ZCCHC3 – Zinc finger CCHC domain-containing protein 3 in Homo sapiens (entries 1 to 223 of 446)

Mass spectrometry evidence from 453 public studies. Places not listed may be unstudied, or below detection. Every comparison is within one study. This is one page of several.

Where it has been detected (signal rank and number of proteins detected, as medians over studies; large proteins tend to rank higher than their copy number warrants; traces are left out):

• VL-17A cells; rank 480 of 6100 (1 study)
• cancer cell lines; rank 1100 of 7300 (1 study)
• HepG2 cells; rank 1200 of 6400 (18 studies, middle half 1100 to 1400)
• 1411H cells; rank 720 of 2100 (1 study)
• NBL-S cells; rank 990 of 3900 (1 study)
• neural progenitor cells; rank 1400 of 6500 (4 studies, 1300 to 2000)
• CHP-212 cells; rank 820 of 1900 (1 study)
• T2 cells; rank 1300 of 4700 (1 study)
• H9 embryonic stem cells; rank 1400 of 4600 (1 study)
• induced pluripotent stem cells; rank 1800 of 7700 (15 studies, middle half 1600 to 2300)
• iPSC-derived cardiac cells; rank 1700 of 6800 (1 study)
• lentoid bodies; rank 2000 of 8700 (1 study)
• choroid plexus organoids; rank 1800 of 6300 (1 study)
• HepAD38 cells; rank 1500 of 4400 (1 study)
• D283 Med cells; rank 2300 of 9600 (1 study)
• iPSC-derived neuronal cells; rank 2100 of 7600 (1 study)
• THP-1 macrophages (Homo sapiens with Vaccinia virus); rank 2000 of 7200 (1 study)
• A2780 cells; rank 2000 of 7300 (3 studies, 1600 to 2400)
• Huh7 cells (Homo sapiens with MERS coronavirus); rank 2000 of 6900 (1 study)
• TEX cells; rank 2000 of 6800 (1 study)
• iPSC-derived podocytes; rank 1400 of 3400 (1 study)
• neurons; rank 1900 of 5800 (1 study)
• NLF cells; rank 1500 of 3600 (1 study)
• OV81.2 cells; rank 2200 of 7200 (1 study)
• RD cells (Homo sapiens with Enterovirus A71); rank 1300 of 2600 (1 study)
• iPSC-derived dopaminergic neurons; rank 2400 of 8800 (1 study)
• cerebral organoids; rank 2000 of 5700 (8 studies, middle half 1700 to 2300)
• pluripotent stem cells; rank 2000 of 5600 (1 study)
• iPSC-derived cortical neurons; rank 2000 of 5500 (2 studies, 1200 to 2700)
• double-positive cells; rank 2000 of 5800 (1 study)
• B-ALL cells; rank 1100 of 1800 (1 study)
• iPSC-derived midbrain dopaminergic neurons; rank 2200 of 6800 (2 studies, 1600 to 2900)
• H1299 cells; rank 2400 of 7500 (2 studies, 680 to 4000)
• U1 cells (Homo sapiens with Human immunodeficiency virus 1); rank 2200 of 6400 (1 study)
• iPS cells; rank 1600 of 3400 (5 studies, 1100 to 2800)
• NB1 cells; rank 2500 of 8300 (2 studies, 2200 to 2800)
• PSN1 cells; rank 2600 of 8900 (1 study)
• Hep3B2.1-7 cells; rank 2300 of 6600 (1 study)
• induced neurons; rank 2300 of 6700 (4 studies, 1700 to 3100)
• embryoid bodies; rank 2400 of 7200 (1 study)
• iPSC-derived endothelial cells; rank 2300 of 6700 (1 study)
• iPSC-derived neurons; rank 2400 of 6800 (6 studies, 1200 to 3300)
• neural stem cells; rank 2600 of 8400 (2 studies, 2000 to 3300)
• embryonic stem cells; rank 2500 of 7200 (5 studies, 2000 to 3900)
• MOLM-13 cells; rank 2600 of 7600 (2 studies, 1600 to 3500)
• pancreatic β-like cell spheroids; rank 1400 of 2400 (1 study)
• iPSC-derived neural cells; rank 2700 of 8300 (1 study)
• Mast97 cells; rank 2700 of 8700 (1 study)
• HEK293A cells; rank 2000 of 4400 (1 study)
• iPSC-derived myoblasts; rank 2200 of 5700 (1 study)
• pluripotent stem cell-derived neurons; rank 1900 of 4100 (1 study)
• vertebra bone marrow; rank 2200 of 5400 (1 study)
• MAST109 cells; rank 2800 of 8700 (1 study)
• iPSC-derived cardiomyocytes; rank 2500 of 6500 (3 studies, 2400 to 3200)
• JJN-3 cells; rank 2800 of 8400 (1 study)
• mobilized peripheral blood CD34+ cells; rank 2800 of 8300 (1 study)
• CCRF-CEM cells; rank 1900 of 3600 (1 study)
• KCNR cells; rank 2900 of 8700 (1 study)
• CHLA-266 cells; rank 1600 of 2700 (1 study)
• retinal pigment epithelium; rank 2600 of 7100 (1 study)
• iPSC-derived retinal pigment epithelium; rank 2700 of 7600 (1 study)
• MOLT-4 cells; rank 2300 of 5600 (2 studies, 1600 to 3100)
• telencephalic organoids; rank 2400 of 5900 (1 study)
• iPSC-derived cardiomyocyte differentiation culture; rank 2100 of 4400 (1 study)
• iPSC-derived cardioids; rank 2200 of 4600 (1 study)
• RD cells; rank 2800 of 7700 (2 studies, 2100 to 3500)
• MV4-11 cells; rank 2600 of 6300 (4 studies, 2200 to 3400)
• midbrain organoids; rank 2600 of 6300 (1 study)
• HL-60 cells; rank 2400 of 5700 (3 studies, 2000 to 3400)
• NALM-6 cells; rank 2900 of 8100 (1 study)
• BE(2)-C cells; rank 2800 of 7400 (1 study)
• kidney organoids; rank 2000 of 3800 (2 studies, 1900 to 2100)
• TIG-3 cells; rank 2700 of 6700 (1 study)
• HEK293T cells; rank 2700 of 7000 (23 studies, middle half 2100 to 3500)
• ventricular zone; rank 1700 of 2600 (1 study)
• CD34+ hematopoietic stem/progenitor cells; rank 2800 of 7000 (1 study)
• MD55A3 cells; rank 2900 of 7700 (1 study)
• frontal lobe; rank 1800 of 3000 (1 study)
• stem cell-derived cerebral organoids; rank 2500 of 5600 (1 study)
• IGROV1 cells; rank 2400 of 5200 (1 study)
• QBI-293 cells; rank 2800 of 7000 (1 study)
• brain organoids (Homo sapiens with Oropouche virus); rank 2400 of 5200 (1 study)
• P12-ICHIKAWA cells; rank 2000 of 3300 (1 study)
• NCI-H1568 cells; rank 2900 of 7200 (1 study)
• RKO cells; rank 2900 of 7000 (3 studies, 2400 to 3800)
• differentiated neural progenitor cells; rank 2600 of 5900 (1 study)
• SH-SY5Y cells; rank 3000 of 7500 (12 studies, middle half 2200 to 3800)
• pelvis bone marrow; rank 2600 of 5500 (1 study)
• MO3.13 cells; rank 1900 of 3200 (1 study)
• SET-2 cells; rank 2700 of 5900 (1 study)
• differentiated neurons; rank 2000 of 3200 (1 study)
• HPB-ALL cells; rank 2000 of 3200 (1 study)
• KM12L4a cells; rank 2600 of 5600 (1 study)
• BT-474 cells; rank 3100 of 7700 (2 studies, 2700 to 3500)
• OPM-2 cells; rank 3200 of 8100 (1 study)
• Ewing sarcoma xenograft tumors (Homo sapiens with Mus musculus); rank 2600 of 5600 (1 study)
• H460 cells; rank 2900 of 6500 (1 study)
• SK-BR-3 cells; rank 2600 of 5600 (1 study)
• Huh7 cells (Homo sapiens with SARS coronavirus); rank 2800 of 6500 (1 study)
• teratoma; rank 2100 of 3400 (1 study)
• U937 cells; rank 2800 of 5800 (5 studies, 2100 to 3500)
• cardiac microtissue; rank 2100 of 3300 (1 study)
• K562 cells; rank 3000 of 6900 (16 studies, middle half 2600 to 3200)
• A673 cells; rank 2800 of 5900 (2 studies, 2700 to 2900)
• KM12 cells; rank 3000 of 6700 (1 study)
• MDA-MB-231-LM2 cells; rank 2700 of 5600 (1 study)
• C3A cells; rank 2200 of 3400 (1 study)
• LPS141 cells; rank 3000 of 6600 (1 study)
• pancreatic duct-like organoids; rank 2600 of 5200 (2 studies, 2600 to 2700)
• hESC-derived organoids; rank 3100 of 7200 (1 study)
• medulloblastoma tumor; rank 3400 of 8300 (1 study)
• medulloblastoma; rank 3300 of 7700 (2 studies)
• cardiac organoids; rank 2700 of 5100 (2 studies, 2500 to 2900)
• stem cell-derived cardiomyocyte aggregates; rank 2400 of 4000 (1 study)
• Ishikawa cells; rank 3100 of 6800 (1 study)
• iPSC-derived midbrain progenitor cells; rank 3100 of 6700 (1 study)
• Ramos cells; rank 2800 of 5500 (4 studies, 2500 to 4200)
• NB4 cells; rank 2900 of 6000 (1 study)
• AML cells; rank 3000 of 6200 (2 studies, 2800 to 3200)
• EA.hy926 cells; rank 3400 of 7900 (2 studies, 2700 to 4100)
• OV231 cells; rank 3200 of 7200 (1 study)
• BT40 cells; rank 2600 of 4600 (1 study)
• HUVEC; rank 3300 of 7500 (4 studies, 3000 to 4500)
• HaCaT cells; rank 3500 of 8400 (3 studies, 2700 to 3800)
• WaGa cells (Homo sapiens with Merkel cell polyomavirus); rank 2500 of 4200 (1 study)
• NT2-D1 cells; rank 2700 of 4800 (1 study)
• MKL-1 cells (Homo sapiens with Merkel cell polyomavirus); rank 2400 of 3900 (1 study)
• SCC61 cells; rank 2200 of 3300 (1 study)
• osteosarcoma cells; rank 3300 of 7100 (1 study)
• Huh7 cells; rank 3400 of 7600 (7 studies, 2500 to 4900)
• T-REx-293 cells; rank 3300 of 7100 (2 studies, 2500 to 4100)
• adrenal gland; rank 2900 of 5600 (2 studies, 2300 to 3600)
• JeKo-1 cells; rank 2900 of 5500 (1 study)
• prostate cancer cells; rank 3900 of 9600 (1 study)
• imBMEP-A cells; rank 2300 of 3500 (1 study)
• ME-1 cells; rank 3000 of 5800 (1 study)
• Flp-In 293 cells; rank 3500 of 7700 (1 study)
• THP-1 cells; rank 3100 of 6100 (9 studies, middle half 1900 to 3300)
• RC-K8 cells; rank 3500 of 7800 (1 study)
• stem cell-derived islets; rank 2700 of 4700 (1 study)
• LS1034 cells; rank 3600 of 7900 (1 study)
• HEK293 cells; rank 3400 of 7100 (31 studies, middle half 2600 to 3900)
• SW620 cells; rank 3300 of 6800 (3 studies, 3100 to 3400)
• HEK293 Flp-In cells; rank 3700 of 8400 (1 study)
• cortical organoids; rank 2800 of 4900 (4 studies, 1400 to 3400)
• THP-1 cells (Homo sapiens with Semliki Forest virus); rank 2900 of 4900 (1 study)
• MEG-01 cells; rank 3500 of 7300 (2 studies, 3100 to 3900)
• LP-1 cells; rank 3700 of 8100 (1 study)
• SK-N-BE(2) cells; rank 3400 of 6800 (2 studies, 2400 to 4400)
• anterior lens capsule; rank 3100 of 5500 (1 study)
• KG-1 cells; rank 3200 of 6000 (1 study)
• SIG-M5 cells; rank 3200 of 5800 (1 study)
• SK-N-BE(2)-C cells; rank 2900 of 4700 (1 study)
• mesangial cells; rank 3400 of 6800 (1 study)
• DAOY cells; rank 3200 of 5900 (2 studies, 3000 to 3400)
• HAP1 cells; rank 3500 of 7100 (10 studies, middle half 3300 to 4300)
• Jurkat cells; rank 3500 of 6800 (11 studies, middle half 3300 to 4000)
• HaCaT cells (Homo sapiens with Human alphaherpesvirus 1); rank 3400 of 6600 (1 study)
• HMC3 cells; rank 3800 of 8200 (1 study)
• PeTa cells; rank 2500 of 3700 (1 study)
• HT-1080 cells; rank 3800 of 8200 (3 studies, 2500 to 4900)
• brain microvascular endothelial cells; rank 3000 of 5100 (4 studies, 1900 to 4500)
• A549 cells; rank 3700 of 7600 (12 studies, middle half 3000 to 4900)
• MCF10A cells; rank 3600 of 7500 (2 studies, 2100 to 5200)
• TT cells; rank 3800 of 8100 (1 study)
• MDA-MB-231 cells; rank 3200 of 5700 (3 studies, 2200 to 4100)
• UT-7 cells; rank 3200 of 5900 (1 study)
• lymphoma cell lines; rank 4100 of 9100 (1 study)
• MUTZ-3 cells; rank 2700 of 4200 (1 study)
• MM6 cells; rank 3300 of 5900 (1 study)
• HK-2 cells (Homo sapiens with Severe acute respiratory syndrome coronavirus 2); rank 2800 of 4300 (1 study)
• liver spheroids; rank 3300 of 5900 (1 study)
• SW480 cells; rank 3800 of 7900 (1 study)
• DLD-1 cells; rank 4200 of 9300 (2 studies, 3000 to 5400)
• LS180 cells; rank 4500 of 11000 (1 study)
• JHOC-5 cells; rank 3600 of 6900 (2 studies, 3300 to 3900)
• SK-MEL-147 cells; rank 3900 of 8000 (1 study)
• KG-1a cells; rank 3400 of 6000 (1 study)
• A549 cells (Homo sapiens with Influenza A virus); rank 4100 of 8800 (2 studies)
• HMy2.C1R cells; rank 3900 of 7700 (1 study)
• HT-29 cells; rank 4000 of 8300 (4 studies, 3500 to 5200)
• MEL202 R625G-DEG cells; rank 3900 of 7900 (1 study)
• KBM-7 cells; rank 3900 of 7500 (1 study)
• giant cell tumor of bone cells; rank 3700 of 7000 (1 study)
• HEL92.1.7 cells; rank 3400 of 5800 (1 study)
• leukemic stem/progenitor cells; rank 3900 of 7800 (1 study)
• VCaP cells; rank 3800 of 7100 (1 study)
• SNU-423 cells; rank 3600 of 6600 (1 study)
• dermal microvascular endothelial cells; rank 3600 of 6500 (1 study)
• OCI-AML5 cells; rank 3500 of 5900 (1 study)
• KYSE-270 cells; rank 4100 of 8300 (1 study)
• HCT116 cells; rank 4200 of 8500 (6 studies, 3200 to 5700)
• T-ALL cells; rank 3900 of 7500 (1 study)
• WM239A cells; rank 3800 of 7200 (1 study)
• PL-21 cells; rank 3400 of 5700 (1 study)
• endothelial colony forming cells; rank 4200 of 8300 (1 study)
• cervical squamous cell carcinoma cells; rank 3600 of 6300 (1 study)
• PLB-985 cells; rank 3500 of 5900 (1 study)
• blastocyst; rank 3500 of 5800 (1 study)
• melanoma cells; rank 4000 of 7400 (1 study)
• Huh7 cells (Homo sapiens with Severe acute respiratory syndrome coronavirus 2); rank 4000 of 7600 (1 study)
• 293T cells (Homo sapiens with Severe acute respiratory syndrome coronavirus 2); rank 4100 of 7600 (1 study)
• 293T cells; rank 4100 of 7600 (1 study)
• Kasumi-1 cells; rank 3400 of 5200 (2 studies, 2900 to 3900)
• induced hepatocytes; rank 3600 of 5900 (1 study)
• SUM159PT cells; rank 3600 of 5600 (3 studies, 2300 to 3700)
• fibroblasts (Homo sapiens with human cytomegalovirus); rank 3900 of 6600 (1 study)
• OCI-Ly1 cells; rank 4200 of 7900 (1 study)
• A375 cells; rank 3800 of 6200 (9 studies, middle half 2900 to 3900)
• K029A cells; rank 3900 of 6600 (1 study)
• pancreatic islets; rank 4000 of 6900 (1 study)
• MDA-MB-468 cells; rank 4300 of 8200 (2 studies, 3100 to 5600)
• Mono-Mac-6 cells; rank 3700 of 6000 (1 study)
• A549 cells (Homo sapiens with Simian adenovirus Y25 with Severe acute respiratory syndrome coronavirus 2); rank 3800 of 6400 (1 study)
• PEO1 cells; rank 3800 of 6300 (1 study)
• PC-3 cells; rank 4400 of 8300 (2 studies, 3600 to 5200)
• brain endothelial cells; rank 4500 of 8500 (1 study)
• SD-1 cells; rank 3700 of 5700 (1 study)
• aortic endothelial cells; rank 4500 of 8600 (1 study)
• GSC456 glioblastoma stem cells; rank 4100 of 7000 (1 study)
• EOL-1 cells; rank 3700 of 5900 (1 study)
• BT-549 cells; rank 4200 of 7500 (1 study)
• RS4;11 cells; rank 3700 of 5800 (1 study)